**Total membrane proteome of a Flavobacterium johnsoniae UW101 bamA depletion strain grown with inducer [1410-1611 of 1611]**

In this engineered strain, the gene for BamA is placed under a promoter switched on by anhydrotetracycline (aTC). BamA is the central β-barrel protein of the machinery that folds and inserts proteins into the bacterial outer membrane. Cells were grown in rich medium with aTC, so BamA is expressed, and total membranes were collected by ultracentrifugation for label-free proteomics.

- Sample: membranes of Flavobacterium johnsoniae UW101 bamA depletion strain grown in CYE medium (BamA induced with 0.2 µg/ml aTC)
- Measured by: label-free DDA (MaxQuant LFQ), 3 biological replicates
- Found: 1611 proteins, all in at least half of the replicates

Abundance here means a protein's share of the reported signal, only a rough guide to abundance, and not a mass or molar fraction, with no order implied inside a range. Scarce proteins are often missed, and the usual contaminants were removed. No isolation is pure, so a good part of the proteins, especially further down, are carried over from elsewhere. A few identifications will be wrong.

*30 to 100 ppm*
gene,protein
argH,Argininosuccinate lyase
cmk,Cytidylate kinase
fbp,"Fructose-1,6-bisphosphatase class 1"
Fjoh_0121,Cell division protein ZapA
Fjoh_0151,Hypothetical lipoprotein
Fjoh_0208,Endonuclease/exonuclease/phosphatase
Fjoh_0233,GTP cyclohydrolase 1 type 2 homolog
Fjoh_0270,peptide-methionine (R)-S-oxide reductase
Fjoh_0359,NAD-dependent epimerase/dehydratase
Fjoh_0417,Outer membrane protein beta-barrel domain-containing protein
Fjoh_0449,ABC transporter permease
Fjoh_0483,ABC3 transporter permease protein domain-containing protein
Fjoh_0516,Aminotransferase
Fjoh_0544,"Two component transcriptional regulator, winged helix family"
Fjoh_0558,"Peptidase, membrane zinc metallopeptidase, putative"
Fjoh_0560,Histidine kinase
Fjoh_0696,PD-(D/E)XK endonuclease-like domain-containing protein
Fjoh_0731,Tryptophan 2 3-dioxygenase (Vermilion)-like protein
Fjoh_0753,Uncharacterized protein
Fjoh_0859,NfeD-like C-terminal domain-containing protein
Fjoh_0865,Uncharacterized protein
Fjoh_0873,"Transcriptional regulator, LysR family"
Fjoh_0880,Lipoprotein
Fjoh_0976,Candidate lytic murein transglycosylase Glycoside hydrolase family 23
Fjoh_1016,Putative auto-transporter adhesin head GIN domain-containing protein
Fjoh_1091,Cell filamentation protein Fic
Fjoh_1107,Short-chain dehydrogenase/reductase SDR
Fjoh_1214,"Anti-FecI sigma factor, FecR"
Fjoh_1313,prolyl oligopeptidase
Fjoh_1447,GAF domain-containing protein-like protein
Fjoh_1511,Methylenetetrahydrofolate reductase
Fjoh_1592,histidine kinase
Fjoh_1738,Malate synthase
Fjoh_1739,isocitrate lyase
Fjoh_1835,"Signal transduction histidine kinase, LytS"
Fjoh_1852,Arginase
Fjoh_2011,Alkyl hydroperoxide reductase/ Thiol specific antioxidant/ Mal allergen
Fjoh_2271,Aminotransferase
Fjoh_2314,Outer membrane protein beta-barrel domain-containing protein
Fjoh_2359,Uncharacterized protein
Fjoh_2392,DUF4268 domain-containing protein
Fjoh_2407,Hypothetical lipoprotein
Fjoh_2447,Phospholipase/Carboxylesterase
Fjoh_2451,6-phosphogluconolactonase
Fjoh_2453,TIGR02757 family protein
Fjoh_2535,"Transcriptional regulator, Crp/Fnr family"
Fjoh_2907,tRNA threonylcarbamoyladenosine biosynthesis protein TsaE
Fjoh_2922,Translation factor SUA5
Fjoh_2934,SMI1/KNR4 family protein
Fjoh_3071,Hypothetical lipoprotein
Fjoh_3072,"Hypothetical lipoprotein, efflux transporter, RND family, MFP subunit"
Fjoh_3127,SusC-like TonB-dependent receptor
Fjoh_3272,Hypothetical lipoprotein
Fjoh_3293,Alcohol dehydrogenase GroES domain protein
Fjoh_3392,Candidate beta-glucosidase Glycoside hydrolase family 3
Fjoh_3400,"Two-component transcriptional regulator, winged helix family"
Fjoh_3574,Restriction endonuclease type IV Mrr domain-containing protein
Fjoh_3909,Hydrogenase maturation protease
Fjoh_4028,"Transcriptional regulator, LysR family"
Fjoh_4102,Beta-galactosidase
Fjoh_4292,histidine kinase
Fjoh_4302,Hypothetical lipoprotein
Fjoh_4371,Uncharacterized protein
Fjoh_4499,RagB/SusD domain protein
Fjoh_4564,"Two component transcriptional regulator, LytTR family"
Fjoh_4623,DUF306 domain-containing protein
Fjoh_4669,"Signal transduction histidine kinase, LytS"
Fjoh_4757,Candidate chitinase Glycoside hydrolase family 18
Fjoh_4783,Abortive infection protein
Fjoh_4810,Candidate esterase Carbohydrate esterase family 1
gldO,GldO
hemL,"Glutamate-1-semialdehyde 2,1-aminomutase"
lipB,Octanoyltransferase
menB,"1,4-dihydroxy-2-naphthoyl-CoA synthase"
murB,UDP-N-acetylenolpyruvoylglucosamine reductase
murD,UDP-N-acetylmuramoylalanine--D-glutamate ligase
murQ,N-acetylmuramic acid 6-phosphate etherase
nth,Endonuclease III
recF,DNA replication and repair protein RecF
rnc,Ribonuclease 3
trmH,tRNA (guanosine(18)-2-O)-methyltransferase

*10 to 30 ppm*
symbol,protein name
ctaB,Protoheme IX farnesyltransferase
Fjoh_0013,Methylmalonyl-CoA mutase-like protein
Fjoh_0033,Response regulator receiver protein
Fjoh_0137,ATP-dependent DNA helicase RecQ
Fjoh_0159,Hypothetical lipoprotein
Fjoh_0229,histidine kinase
Fjoh_0267,thioredoxin-dependent peroxiredoxin
Fjoh_0298,Glycosyl transferase-like protein
Fjoh_0301,SGNH/GDSL hydrolase family protein
Fjoh_0345,Polysaccharide biosynthesis protein
Fjoh_0412,"HAD-superfamily hydrolase, subfamily IA, variant 1"
Fjoh_0458,Outer membrane transport energization protein TonB
Fjoh_0469,histidine kinase
Fjoh_0527,Hypothetical lipoprotein
Fjoh_0545,TonB-dependent receptor
Fjoh_0587,Uncharacterized protein
Fjoh_0660,Tetratricopeptide repeat protein
Fjoh_0711,Hypothetical lipoprotein
Fjoh_0721,BatC-like protein
Fjoh_0793,Histidine kinase
Fjoh_0837,TM2 domain containing protein+B7201
Fjoh_0944,hydroxymethylbilane synthase
Fjoh_1014,"7,8-dihydroneopterin aldolase"
Fjoh_1068,CBS domain containing protein
Fjoh_1074,tRNA-dihydrouridine synthase
Fjoh_1154,CD-NTase associated protein 4-like DNA endonuclease domain-containing protein
Fjoh_1176,Fe-S metabolism associated SufE
Fjoh_1218,"Peptidase U61, LD-carboxypeptidase A"
Fjoh_1275,ECF subfamily RNA polymerase sigma-24 subunit
Fjoh_1280,"L-asparaginase, type I"
Fjoh_1296,Bacteriocin-processing peptidase ABC transporter related
Fjoh_1314,SusC-like TonB-dependent receptor
Fjoh_1333,histidine kinase
Fjoh_1460,ABC transport system permease protein
Fjoh_1487,Uncharacterized protein
Fjoh_1538,Single-stranded DNA-binding protein
Fjoh_1581,Globin
Fjoh_1669,ABC transport system permease protein
Fjoh_1679,"Two component transcriptional regulator, LytTR family"
Fjoh_1692,DUF6089 domain-containing protein
Fjoh_1740,Cyclic nucleotide-binding protein
Fjoh_1758,ApaG domain protein
Fjoh_1778,Lipid/polyisoprenoid-binding YceI-like domain-containing protein
Fjoh_1859,DUF983 domain-containing protein
Fjoh_1863,8-amino-7-oxononanoate synthase
Fjoh_1917,"D-isomer specific 2-hydroxyacid dehydrogenase, NAD-binding"
Fjoh_2166,Uncharacterized protein
Fjoh_2193,GreA/GreB family elongation factor
Fjoh_2247,Phenazine biosynthesis protein PhzF family
Fjoh_2276,Hypothetical lipoprotein
Fjoh_2329,Cytochrome oxidase complex assembly protein 1
Fjoh_2370,"Phosphoesterase, RecJ domain protein"
Fjoh_2395,"Beta-carotene 15,15-monooxygenase"
Fjoh_2414,Hemerythrin HHE cation binding domain protein
Fjoh_2481,Hypothetical lipoprotein
Fjoh_2625,Phage envelope protein-like protein
Fjoh_2752,ECF subfamily RNA polymerase sigma-24 subunit
Fjoh_2792,FAD-dependent pyridine nucleotide-disulphide oxidoreductase
Fjoh_2834,ABC-type nitrate/sulfonate/bicarbonate transport systems periplasmic components-like protein
Fjoh_2880,"Two component transcriptional regulator, winged helix family"
Fjoh_2893,RagB/SusD domain protein
Fjoh_2920,Candidate beta-D/alpha-L-glycosyltransferase Glycosyltransferase family 2
Fjoh_2961,Candidate deacetylase Carbohydrate esterase family 14
Fjoh_3030,Uncharacterized protein
Fjoh_3066,Hypothetical lipoprotein
Fjoh_3074,Heavy metal translocating P-type ATPase
Fjoh_3075,Type II restriction enzyme
Fjoh_3105,Alpha/beta hydrolase fold protein
Fjoh_3194,T9SS C-terminal target domain-containing protein
Fjoh_3355,histidine kinase
Fjoh_3479,Histidyl-tRNA synthetase
Fjoh_3489,HEAT domain containing protein
Fjoh_3532,Restriction endonuclease type IV Mrr domain-containing protein
Fjoh_3587,PD-(D/E)XK nuclease superfamily protein
Fjoh_3668,Transcriptional regulator
Fjoh_3680,Hypothetical lipoprotein
Fjoh_3751,Response regulator receiver protein
Fjoh_3910,Carbamoyltransferase
Fjoh_3918,"Two component transcriptional regulator, winged helix family"
Fjoh_4008,non-specific serine/threonine protein kinase
Fjoh_4208,"Transcriptional regulator, XRE family"
Fjoh_4291,"Two component transcriptional regulator, winged helix family"
Fjoh_4339,Uncharacterized protein
Fjoh_4394,Restriction modification system DNA specificity domain protein
Fjoh_4404,TIGR00341 family protein
Fjoh_4478,Lipoprotein
Fjoh_4527,Peptidoglycan-binding LysM
Fjoh_4548,Uncharacterized protein
Fjoh_4709,L-serine dehydratase
Fjoh_4717,Candidate deacetylase Carbohydrate esterase family 14
Fjoh_4779,Hypothetical lipoprotein
Fjoh_4887,Nitroreductase
Fjoh_4950,RagB/SusD domain protein
Fjoh_4984,CinA-like protein
Fjoh_4998,O-methyltransferase-like protein
Fjoh_5039,MiaB-like tRNA modifying enzyme
Fjoh_5040,Uncharacterized protein
Fjoh_5056,GCN5-related N-acetyltransferase
greA,Transcription elongation factor GreA
hppA,Putative K(+)-stimulated pyrophosphate-energized sodium pump
kynU,Kynureninase
leuB,3-isopropylmalate dehydrogenase
menD,2-succinyl-5-enolpyruvyl-6-hydroxy-3-cyclohexene-1-carboxylate synthase
pth,Peptidyl-tRNA hydrolase
rlmH,Ribosomal RNA large subunit methyltransferase H
trmD,tRNA (guanine-N(1)-)-methyltransferase
xerC,Tyrosine recombinase XerC
ydiU,Protein nucleotidyltransferase YdiU

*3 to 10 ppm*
gene,protein
Fjoh_1015,Lysine exporter protein (LYSE/YGGA)
Fjoh_1078,Probable bifunctional phospholipid/glycerol acyltransferase and transporter
Fjoh_1265,"Transcriptional regulator, TetR family"
Fjoh_1339,Hypothetical lipoprotein
Fjoh_2727,Cof-like hydrolase
Fjoh_3262,Phage tail protein
Fjoh_4134,"Two component transcriptional regulator, LytTR family"
Fjoh_4165,PrgI family protein
Fjoh_4341,Uncharacterized protein
Fjoh_4863,"Efflux transporter, RND family, MFP subunit"
Fjoh_5000,Hypothetical lipoprotein
infA,Translation initiation factor IF-1
menA,"1,4-dihydroxy-2-naphthoate octaprenyltransferase"